== T-complex protein 1 subunit gamma (CCT3) in Gallus gallus [A0A3Q2UA96] ==

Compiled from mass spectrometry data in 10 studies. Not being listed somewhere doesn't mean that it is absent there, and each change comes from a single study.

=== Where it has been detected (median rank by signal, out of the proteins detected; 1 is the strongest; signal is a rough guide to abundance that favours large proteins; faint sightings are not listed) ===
DT40 cells	#40 of 5100 (2 studies, 23 to 58)
brain	#110 of 6300 (1 study)
midbrain	#110 of 5800 (1 study)
chondrogenic micromass culture	#140 of 5900 (1 study)
embryonic fibroblasts	#150 of 2300 (1 study)
bursa of Fabricius (Gallus gallus with Reticuloendotheliosis virus)	#240 of 5600 (1 study)
skeletal muscle	#120 of 1000 (1 study)
liver	#330 of 3300 (2 studies, 140 to 520)

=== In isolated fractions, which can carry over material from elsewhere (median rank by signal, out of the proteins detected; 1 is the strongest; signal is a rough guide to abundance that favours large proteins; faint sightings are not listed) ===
DT40 cells, chromatin	#180 of 4200 (1 study)
pectoralis major muscle, sarcoplasmic reticulum	#310 of 1700 (1 study)

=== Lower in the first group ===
day 15 vs day 1 of chondrogenic culture, in chondrogenic micromass cultures from chicken embryonic limb bud chondroprogenitor cells: 1.7-fold (n=3)
day 6 vs day 1 of chondrogenic culture, in chondrogenic micromass cultures from chicken embryonic limb bud chondroprogenitor cells: 2.6-fold (n=3)